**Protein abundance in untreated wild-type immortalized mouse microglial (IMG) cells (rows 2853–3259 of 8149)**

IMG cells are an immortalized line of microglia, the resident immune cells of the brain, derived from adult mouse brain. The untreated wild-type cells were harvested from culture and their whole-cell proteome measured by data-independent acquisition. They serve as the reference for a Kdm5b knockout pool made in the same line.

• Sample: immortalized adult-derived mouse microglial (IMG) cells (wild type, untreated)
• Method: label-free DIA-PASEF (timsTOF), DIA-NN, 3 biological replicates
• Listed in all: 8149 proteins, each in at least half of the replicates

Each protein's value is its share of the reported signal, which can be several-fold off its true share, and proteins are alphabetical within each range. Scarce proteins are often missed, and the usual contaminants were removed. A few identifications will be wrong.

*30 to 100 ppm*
• 3110082I17Rik (RIKEN cDNA 3110082I17 gene)
• Abcf3 (ATP-binding cassette sub-family F member 3)
• Acod1 (Cis-aconitate decarboxylase)
• Actr10 (Actin-related protein 10)
• Adnp (Activity-dependent neuroprotector homeobox protein)
• Adpgk (ADP-dependent glucokinase)
• Afg2a (ATPase family gene 2 protein homolog A)
• Agpat1 (1-acyl-sn-glycerol-3-phosphate acyltransferase alpha)
• Akap1 (A-kinase anchor protein 1, mitochondrial)
• Akap10 (A-kinase anchor protein 10, mitochondrial)
• Akap9 (A-kinase anchor protein 9)
• Aldh1b1 (Aldehyde dehydrogenase X, mitochondrial)
• Alg2 (Alpha-1,3/1,6-mannosyltransferase ALG2)
• Anapc4 (Anaphase-promoting complex subunit 4)
• Ankib1 (Ankyrin repeat and IBR domain-containing protein 1)
• Ap1g2 (AP-1 complex subunit gamma-like 2)
• Ap1s1 (AP-1 complex subunit sigma-1A)
• Ap5z1 (AP-5 complex subunit zeta-1)
• Arhgap9 (ArhGAP9)
• Arid4b (AT-rich interactive domain-containing protein 4B)
• Armc8 (Armadillo repeat-containing protein 8)
• Arpp19 (cAMP-regulated phosphoprotein 19)
• Atl2 (Atlastin-2)
• Atp6ap2 (Renin receptor)
• Aup1 (Lipid droplet-regulating VLDL assembly factor AUP1)
• Babam1 (BRISC and BRCA1-A complex member 1)
• Bag1 (BAG family molecular chaperone regulator 1)
• Bag3 (BAG family molecular chaperone regulator 3)
• Bles03 (UPF0696 protein C11orf68 homolog)
• Brd2 (Bromodomain-containing protein 2)
• Btaf1 (B-TFIID TATA-box-binding protein-associated factor 1)
• Caap1 (Caspase activity and apoptosis inhibitor 1)
• Camk2g (Calcium/calmodulin-dependent protein kinase type II subunit gamma)
• Camta2 (Calmodulin-binding transcription activator 2)
• Capn2 (Calpain-2 catalytic subunit)
• Cdc42ep4 (Cdc42 effector protein 4)
• Cdk7 (Cyclin-dependent kinase 7)
• Cebpb (CCAAT/enhancer-binding protein beta)
• Chd3 (DNA helicase)
• Chek2 (Serine/threonine-protein kinase Chk2)
• Chmp1a (Charged multivesicular body protein 1a)
• Chmp2b (Charged multivesicular body protein 2b)
• Clec4e (C-type lectin domain family 4 member E)
• Clybl (Citramalyl-CoA lyase, mitochondrial)
• Cmss1 (Protein CMSS1)
• Cog2 (Conserved oligomeric Golgi complex subunit 2)
• Cog7 (Conserved oligomeric Golgi complex subunit 7)
• Colec12 (Collectin-12)
• Commd10 (COMM domain-containing protein 10)
• Commd2 (COMM domain-containing protein 2)
• Cpeb4 (Cytoplasmic polyadenylation element-binding protein 4)
• Cpsf7 (Cleavage and polyadenylation specificity factor subunit 7)
• Creb1 (Cyclic AMP-responsive element-binding protein 1)
• Crlf3 (Cytokine receptor-like factor 3)
• Cryz (Quinone oxidoreductase)
• Ctcf (Transcriptional repressor CTCF)
• Ctr9 (RNA polymerase-associated protein CTR9 homolog)
• Ctu2 (Cytoplasmic tRNA 2-thiolation protein 2)
• Cwc27 (Spliceosome-associated protein CWC27 homolog)
• Czib (CXXC motif containing zinc binding protein)
• Dcaf7 (DDB1- and CUL4-associated factor 7)
• Dcun1d1 (DCN1-like protein 1)
• Dcun1d5 (DCN1-like protein 5)
• Ddx41 (Probable ATP-dependent RNA helicase DDX41)
• Ddx51 (ATP-dependent RNA helicase DDX51)
• Ddx55 (ATP-dependent RNA helicase DDX55)
• Dhx29 (ATP-dependent RNA helicase DHX29)
• Dhx38 (RNA helicase)
• Dimt1 (Dimethyladenosine transferase)
• Dnajb4 (DnaJ homolog subfamily B member 4)
• Dnajc10 (DnaJ homolog subfamily C member 10)
• Dnase2 (Deoxyribonuclease-2-alpha)
• Dock11 (Dedicator of cytokinesis protein 11)
• Dock4 (Dedicator of cytokinesis protein 4)
• Dpagt1 (UDP-N-acetylglucosamine--dolichyl-phosphate N-acetylglucosaminephosphotransferase)
• Dpf2 (Zinc finger protein ubi-d4)
• Dpy30 (Protein dpy-30 homolog)
• Dtnbp1 (Dysbindin)
• Dtymk (Thymidylate kinase)
• Dus3l (tRNA-dihydrouridine(47) synthase [NAD(P)(+)]-like)
• Dync1li2 (Cytoplasmic dynein 1 light intermediate chain 2)
• Ears2 (Nondiscriminating glutamyl-tRNA synthetase EARS2, mitochondrial)
• Echdc1 (Ethylmalonyl-CoA decarboxylase)
• Echdc3 (Enoyl-CoA hydratase domain-containing protein 3, mitochondrial)
• Edc3 (Enhancer of mRNA-decapping protein 3)
• Eef1e1 (Eukaryotic translation elongation factor 1 epsilon-1)
• Efl1 (Elongation factor-like GTPase 1)
• Eif2ak2 (Interferon-induced, double-stranded RNA-activated protein kinase)
• Emc10 (ER membrane protein complex subunit 10)
• Endog (Endonuclease G, mitochondrial)
• Erbin (Erbin)
• Ero1b (ERO1-like protein beta)
• Ethe1 (Persulfide dioxygenase ETHE1, mitochondrial)
• Exoc1 (Exocyst complex component 1)
• Exoc2 (Exocyst complex component 2)
• Exosc2 (Exosome complex component RRP4)
• Faf1 (FAS-associated factor 1)
• Fam98b (Protein FAM98B)
• Fbxo22 (F-box only protein 22)
• Fcgr3 (Low affinity immunoglobulin gamma Fc region receptor III)
• Fgd3 (FYVE, RhoGEF and PH domain-containing protein 3)
• Fhod1 (FH1/FH2 domain-containing protein 1)
• Fis1 (Mitochondrial fission 1 protein)
• Fmr1 (Fragile X messenger ribonucleoprotein 1)
• Fyttd1 (UAP56-interacting factor)
• Gale (UDP-glucose 4-epimerase)
• Gbf1 (Golgi-specific brefeldin A-resistance guanine nucleotide exchange factor 1)
• Gda (Guanine deaminase)
• Gdf3 (Growth/differentiation factor 3)
• Gdpd1 (Lysophospholipase D GDPD1)
• Gfm2 (Ribosome-releasing factor 2, mitochondrial)
• Gga1 (ADP-ribosylation factor-binding protein GGA1)
• Gigyf2 (GRB10-interacting GYF protein 2)
• Gmpr (GMP reductase 1)
• Gnl2 (Nucleolar GTP-binding protein 2)
• Golgb1 (Golgi autoantigen, golgin subfamily b, macrogolgin 1)
• Gopc (Golgi-associated PDZ and coiled-coil motif-containing protein)
• Gripap1 (GRIP1-associated protein 1)
• Grsf1 (G-rich sequence factor 1)
• Gsk3b (Glycogen synthase kinase-3 beta)
• Gspt2 (Eukaryotic peptide chain release factor GTP-binding subunit ERF3B)
• Gtf2b (Transcription initiation factor IIB)
• Gtf2e1 (General transcription factor IIE subunit 1)
• Gtf3c2 (General transcription factor 3C polypeptide 2)
• Gtf3c4 (General transcription factor 3C polypeptide 4)
• H2ac21 (Histone H2A type 2-B)
• Hars2 (Histidine--tRNA ligase, mitochondrial)
• Hdgfl2 (Hepatoma-derived growth factor-related protein 2)
• Hgsnat (Heparan-alpha-glucosaminide N-acetyltransferase)
• Hirip3 (HIRA-interacting protein 3)
• Hmga1 (High mobility group protein HMG-I/HMG-Y)
• Hmga2 (High mobility group protein HMGI-C)
• Ice1 (Little elongation complex subunit 1)
• Ifi204 (Interferon-activable protein 204)
• Ifi47 (GTP-binding protein)
• Ift22 (Intraflagellar transport protein 22 homolog)
• Ikbkb (Inhibitor of nuclear factor kappa-B kinase subunit beta)
• Inppl1 (Phosphatidylinositol 3,4,5-trisphosphate 5-phosphatase 2)
• Ipo11 (Importin-11)
• Irag2 (Inositol 1,4,5-triphosphate receptor associated 2)
• Irf2bp2 (Interferon regulatory factor 2-binding protein 2)
• Irf3 (Interferon regulatory factor 3)
• Isoc2a (Isochorismatase domain-containing protein 2A)
• Itga5 (Integrin alpha-5)
• Itpr1 (Inositol 1,4,5-trisphosphate-gated calcium channel ITPR1)
• Kdm1a (Lysine-specific histone demethylase 1A)
• Kif13a (Kinesin-like protein KIF13A)
• Kif13b (Kinesin family member 13B)
• Kif2a (Kinesin-like protein KIF2A)
• Klhdc4 (Kelch domain-containing protein 4)
• Kntc1 (Kinetochore-associated protein 1)
• Lair1 (Leukocyte-associated immunoglobulin-like receptor 1)
• Lancl2 (LanC-like protein 2)
• Lars2 (Probable leucine--tRNA ligase, mitochondrial)
• Lcp2 (Lymphocyte cytosolic protein 2)
• Lgals3bp (Galectin-3-binding protein)
• Lmbrd1 (Lysosomal cobalamin transport escort protein LMBD1)
• Lrsam1 (E3 ubiquitin-protein ligase LRSAM1)
• Ltn1 (E3 ubiquitin-protein ligase listerin)
• Lxn (Latexin)
• Lyst (Lysosomal-trafficking regulator)
• Mad1l1 (Mitotic spindle assembly checkpoint protein MAD1)
• Maip1 (m-AAA protease-interacting protein 1, mitochondrial)
• Man2b2 (Epididymis-specific alpha-mannosidase)
• Map1lc3b (Microtubule-associated protein 1 light chain 3 beta)
• Marcks (Myristoylated alanine-rich C-kinase substrate)
• Mccc1 (Methylcrotonoyl-CoA carboxylase subunit alpha, mitochondrial)
• Mccc2 (Methylcrotonoyl-CoA carboxylase beta chain, mitochondrial)
• Mcee (Methylmalonyl-CoA epimerase, mitochondrial)
• Mef2d (Myocyte-specific enhancer factor 2D)
• Men1 (Menin)
• Mien1 (Migration and invasion enhancer 1)
• Mix23 (Protein MIX23)
• Mms19 (MMS19 nucleotide excision repair protein homolog)
• Morc3 (MORC family CW-type zinc finger protein 3)
• Morf4l2 (Mortality factor 4-like protein 2)
• Mpc1 (Mitochondrial pyruvate carrier 1)
• Mre11 (Double-strand break repair protein MRE11)
• Mrpl10 (Large ribosomal subunit protein uL10m)
• Mrpl18 (Large ribosomal subunit protein uL18m)
• Mrpl27 (Large ribosomal subunit protein bL27m)
• Mrpl30 (Large ribosomal subunit protein uL30m)
• Mrpl4 (Large ribosomal subunit protein uL4m)
• Mrpl48 (Large ribosomal subunit protein mL48)
• Mrpl50 (Large ribosomal subunit protein mL50)
• Mrpl53 (Large ribosomal subunit protein mL53)
• Mrps11 (Small ribosomal subunit protein uS11m)
• Mrps16 (Small ribosomal subunit protein bS16m)
• Mrps7 (Small ribosomal subunit protein uS7m)
• Msi2 (RNA-binding protein Musashi homolog 2)
• Mtmr1 (Phosphatidylinositol-3-phosphate phosphatase MTMR1)
• Mtnd1 (NADH-ubiquinone oxidoreductase chain 1)
• Mtor (Serine/threonine-protein kinase mTOR)
• Mtpap (Poly(A) RNA polymerase, mitochondrial)
• Myo1d (Unconventional myosin-Id)
• Myo7a (Unconventional myosin-VIIa)
• Myo9b (Unconventional myosin-IXb)
• Naa40 (N-alpha-acetyltransferase 40)
• Nadk2 (NAD kinase 2, mitochondrial)
• Nagpa (N-acetylglucosamine-1-phosphodiester alpha-N-acetylglucosaminidase)
• Nat9 (Alpha/beta-tubulin-N-acetyltransferase 9)
• Ncapg2 (Condensin-2 complex subunit G2)
• Ncdn (Neurochondrin)
• Ndufa1 (NADH dehydrogenase [ubiquinone] 1 alpha subcomplex subunit 1)
• Ndufaf7 (Protein arginine methyltransferase NDUFAF7, mitochondrial)
• Ndufb8 (NADH dehydrogenase [ubiquinone] 1 beta subcomplex subunit 8, mitochondrial)
• Ndufc2 (NADH dehydrogenase [ubiquinone] 1 subunit C2)
• Nek9 (Serine/threonine-protein kinase Nek9)
• Nfkb1 (Nuclear factor NF-kappa-B p105 subunit)
• Nfx1 (Transcriptional repressor NF-X1)
• Nhlrc2 (NHL repeat-containing protein 2)
• Nipsnap1 (Protein NipSnap homolog 1)
• Nkiras2 (NF-kappa-B inhibitor-interacting Ras-like protein 2)
• Nkrf (NF-kappa-B-repressing factor)
• Nol8 (Nucleolar protein 8)
• Notch2 (Neurogenic locus notch homolog protein 2)
• Nrp2 (Neuropilin-2)
• Nt5dc2 (5'-nucleotidase domain-containing 2)
• Ntpcr (Cancer-related nucleoside-triphosphatase homolog)
• Nucks1 (Nuclear ubiquitous casein and cyclin-dependent kinase substrate 1)
• Nudt12 (NAD-capped RNA hydrolase NUDT12)
• Nufip2 (FMR1-interacting protein NUFIP2)
• Nxt1 (NTF2-related export protein 1)
• Oas1a (2'-5'-oligoadenylate synthase 1A)
• Osbpl11 (Oxysterol-binding protein-related protein 11)
• Osbpl7 (Oxysterol-binding protein)
• Ovca2 (Esterase OVCA2)
• Oxa1l (Mitochondrial inner membrane protein OXA1L)
• P2rx7 (P2X purinoceptor 7)
• Papss1 (Bifunctional 3'-phosphoadenosine 5'-phosphosulfate synthase 1)
• Parp4 (Protein mono-ADP-ribosyltransferase PARP4)
• Paxbp1 (PAX3- and PAX7-binding protein 1)
• Pcid2 (PCI domain-containing protein 2)
• Pdcd10 (Programmed cell death protein 10)
• Pecr (Peroxisomal trans-2-enoyl-CoA reductase)
• Pelo (Protein pelota homolog)
• Pfdn5 (Prefoldin subunit 5)
• Pggt1b (Geranylgeranyl transferase type-1 subunit beta)
• Pgs1 (CDP-diacylglycerol--glycerol-3-phosphate 3-phosphatidyltransferase, mitochondrial)
• Pi4k2a (Phosphatidylinositol 4-kinase type 2-alpha)
• Pigk (GPI-anchor transamidase)
• Pigt (GPI-anchor transamidase component PIGT)
• Pik3cd (Phosphatidylinositol 4,5-bisphosphate 3-kinase catalytic subunit delta isoform)
• Pla2g15 (Lysosomal phospholipase A and acyltransferase)
• Plbd2 (Putative phospholipase B-like 2)
• Pls1 (Plastin-1)
• Pml (Protein PML)
• Pmvk (Phosphomevalonate kinase)
• Pnpla2 (Patatin-like phospholipase domain-containing protein 2)
• Pofut1 (GDP-fucose protein O-fucosyltransferase 1)
• Polr1g (DNA-directed RNA polymerase I subunit RPA34)
• Polr2g (DNA-directed RNA polymerase II subunit RPB7)
• Polr2i (DNA-directed RNA polymerase II subunit RPB9)
• Pop4 (Ribonuclease P protein subunit p29)
• Pou2f1 (POU domain, class 2, transcription factor 1)
• Ppie (Peptidyl-prolyl cis-trans isomerase E)
• Ppil3 (Peptidyl-prolyl cis-trans isomerase-like 3)
• Ppil4 (Peptidyl-prolyl cis-trans isomerase-like 4)
• Ppip5k2 (Inositol hexakisphosphate and diphosphoinositol-pentakisphosphate kinase 2)
• Ppp1r10 (Serine/threonine-protein phosphatase 1 regulatory subunit 10)
• Ppp1r12a (Protein phosphatase 1 regulatory subunit 12A)
• Ppp1r18 (Phostensin)
• Ppp1r2 (Protein phosphatase inhibitor 2)
• Ppp1r8 (Nuclear inhibitor of protein phosphatase 1)
• Ppp3r1 (Calcineurin subunit B type 1)
• Ppp4r2 (Serine/threonine-protein phosphatase 4 regulatory subunit 2)
• Prcp (Lysosomal Pro-X carboxypeptidase)
• Prkab1 (5'-AMP-activated protein kinase subunit beta-1)
• Prkaca (cAMP-dependent protein kinase catalytic subunit alpha)
• Prkd2 (Serine/threonine-protein kinase D2)
• Prkra (Interferon-inducible double-stranded RNA-dependent protein kinase activator A)
• Prp4k (Serine/threonine-protein kinase PRP4 homolog)
• Prpf38b (Pre-mRNA-splicing factor 38B)
• Psmg4 (Proteasome assembly chaperone 4)
• Ptgr3 (Prostaglandin reductase-3)
• Ptpn18 (Tyrosine-protein phosphatase non-receptor type 18)
• Pxmp4 (Peroxisomal membrane protein 4)
• Pym1 (Partner of Y14 and mago)
• Rabep1 (Rab GTPase-binding effector protein 1)
• Rbm47 (RNA-binding protein 47)
• Rcor1 (REST corepressor 1)
• Rere (Arginine-glutamic acid dipeptide repeats protein)
• Rexo4 (RNA exonuclease 4)
• Rftn1 (Raftlin)
• Rgs10 (Regulator of G-protein signaling 10)
• Riox1 (Ribosomal oxygenase 1)
• Riox2 (Ribosomal oxygenase 2)
• Rnf40 (E3 ubiquitin-protein ligase BRE1B)
• Rnf7 (RING-box protein 2)
• Rngtt (mRNA-capping enzyme)
• RO60 (RNA-binding protein Ro60)
• Rock2 (Rho-associated protein kinase 2)
• Rp2 (Protein XRP2)
• Rrp1 (Ribosomal RNA processing protein 1 homolog A)
• Rrp8 (Ribosomal RNA-processing protein 8)
• Rrp9 (U3 small nucleolar RNA-interacting protein 2)
• RTRAF (RNA transcription, translation and transport factor protein)
• Saal1 (Protein SAAL1)
• Sash3 (SAM and SH3 domain-containing protein 3)
• Scaf11 (SR-related CTD-associated factor 11)
• Scamp4 (Secretory carrier-associated membrane protein 4)
• Scly (Selenocysteine lyase)
• Sco1 (Protein SCO1 homolog, mitochondrial)
• Sco2 (Protein SCO2 homolog, mitochondrial)
• Scyl2 (SCY1-like protein 2)
• Sec62 (Translocation protein SEC62)
• Selenbp1 (Methanethiol oxidase)
• Septin6 (Septin-6)
• Setd3 (Actin-histidine N-methyltransferase)
• Sfr1 (Swi5-dependent recombination DNA repair protein 1 homolog)
• Sh3glb1 (Endophilin-B1)
• Shc1 (SHC-transforming protein 1)
• Sipa1 (Signal-induced proliferation-associated protein 1)
• Sirt2 (NAD-dependent protein deacetylase sirtuin-2)
• Skap2 (Src kinase-associated phosphoprotein 2)
• Skic2 (Superkiller complex protein 2)
• Slc16a10 (Monocarboxylate transporter 10)
• Slc25a20 (Mitochondrial carnitine/acylcarnitine carrier protein)
• Slc25a35 (Solute carrier family 25 member 35)
• Slc29a1 (Equilibrative nucleoside transporter 1)
• Slc35a4 (Probable UDP-sugar transporter protein SLC35A4)
• Slc35b1 (Solute carrier family 35 member B1)
• Slc4a1ap (Solute carrier family 4 (anion exchanger), member 1, adaptor protein)
• Slfn8 (Schlafen family member 8)
• Smap1 (Stromal membrane-associated protein 1)
• Smarcad1 (SWI/SNF-related matrix-associated actin-dependent regulator of chromatin subfamily A containing DEAD/H box 1)
• Smg7 (Nonsense-mediated mRNA decay factor SMG7)
• Smpd4 (Sphingomyelin phosphodiesterase 4)
• Snrnp27 (U4/U6.U5 small nuclear ribonucleoprotein 27 kDa protein)
• Snx17 (Sorting nexin-17)
• Snx8 (Sorting nexin-8)
• Sos1 (Son of sevenless homolog 1)
• Spag7 (Sperm-associated antigen 7)
• Spg21 (Maspardin)
• Srbd1 (S1 RNA-binding domain-containing protein 1)
• Srgap2 (SLIT-ROBO Rho GTPase-activating protein 2)
• Srsf4 (Serine/arginine-rich splicing factor 4)
• Stam (Signal transducing adapter molecule 1)
• Stambpl1 (AMSH-like protease)
• Stat1 (Signal transducer and activator of transcription 1)
• Stat5b (Signal transducer and activator of transcription 5B)
• Stk3 (Serine/threonine-protein kinase 3)
• Strn (Striatin)
• Stub1 (E3 ubiquitin-protein ligase CHIP)
• Stx12 (Syntaxin-12)
• Stx4 (Syntaxin-4)
• Stxbp1 (Syntaxin-binding protein 1)
• Stxbp3 (Syntaxin-binding protein 3)
• Stxbp5 (Syntaxin-binding protein 5)
• Sumf2 (Inactive C-alpha-formylglycine-generating enzyme 2)
• Tacc1 (Transforming acidic coiled-coil-containing protein 1)
• Tapbp (Tapasin)
• Tbc1d13 (TBC1 domain family member 13)
• Tbrg4 (FAST kinase domain-containing protein 4)
• Thada (tRNA (32-2'-O)-methyltransferase regulator THADA)
• Thnsl1 (Threonine synthase-like 1)
• Thoc7 (THO complex subunit 7 homolog)
• Timm10 (Mitochondrial import inner membrane translocase subunit Tim10)
• Timm10b (Mitochondrial import inner membrane translocase subunit Tim10 B)
• Tma16 (Translation machinery-associated protein 16)
• Tmem19 (Transmembrane protein 19)
• Tmem230 (Transmembrane protein 230)
• Tmem38b (Trimeric intracellular cation channel type B)
• Tnfaip2 (Tumor necrosis factor alpha-induced protein 2)
• Tom1 (Target of Myb1 membrane trafficking protein)
• Tor1aip2 (Torsin-1A-interacting protein 2)
• Trabd (TraB domain-containing protein)
• Trappc9 (Trafficking protein particle complex subunit 9)
• Trim33 (E3 ubiquitin-protein ligase TRIM33)
• Trim56 (E3 ubiquitin-protein ligase TRIM56)
• Trmt10c (tRNA methyltransferase 10 homolog C)
• Trmt61a (tRNA (adenine(58)-N(1))-methyltransferase catalytic subunit TRMT61A)
• Tsen34 (tRNA-splicing endonuclease subunit Sen34)
• Tut7 (Terminal uridylyltransferase 7)
• Txnip (Thioredoxin-interacting protein)
• Ubap2l (Ubiquitin-associated protein 2-like)
• Ube2o ((E3-independent) E2 ubiquitin-conjugating enzyme UBE2O)
• Ube4a (Ubiquitin conjugation factor E4 A)
• Ubqln2 (Ubiquilin-2)
• Ubqln4 (Ubiquilin-4)
• Ufc1 (Ubiquitin-fold modifier-conjugating enzyme 1)
• Ufsp2 (Ufm1-specific protease 2)
• Upf2 (Regulator of nonsense transcripts 2)
• Uqcr10 (Cytochrome b-c1 complex subunit 9)
• Utp25 (U3 small nucleolar RNA-associated protein 25 homolog)
• Vps33b (Vacuolar protein sorting-associated protein 33B)
• Vps36 (Vacuolar protein-sorting-associated protein 36)
• Vps4a (Vacuolar protein sorting-associated protein 4A)
• Vps50 (Syndetin)
• Vps52 (Vacuolar protein sorting-associated protein 52 homolog)
• Vrk3 (Serine/threonine-protein kinase VRK3)
• Wapl (Wings apart-like protein homolog)
• Washc3 (WASH complex subunit 3)
• Wbp2 (WW domain-binding protein 2)
• Wdr11 (WD repeat-containing protein 11)
• Wdr4 (tRNA (guanine-N(7)-)-methyltransferase non-catalytic subunit WDR4)
• Xrcc1 (DNA repair protein XRCC1)
• Ythdf3 (YTH domain-containing family protein 3)
• Zc3h18 (Zinc finger CCCH domain-containing protein 18)
• Zdhhc13 (Palmitoyltransferase ZDHHC13)
• Zeb2 (Zinc finger E-box-binding homeobox 2)
• Zfand6 (AN1-type zinc finger protein 6)
• Zfhx4 (Zinc finger homeobox protein 4)
• Zfr (Zinc finger RNA-binding protein)
• Zmiz1 (Zinc finger MIZ domain-containing protein 1)
• Znf326 (DBIRD complex subunit ZNF326)
• Znf593 (Zinc finger protein 593)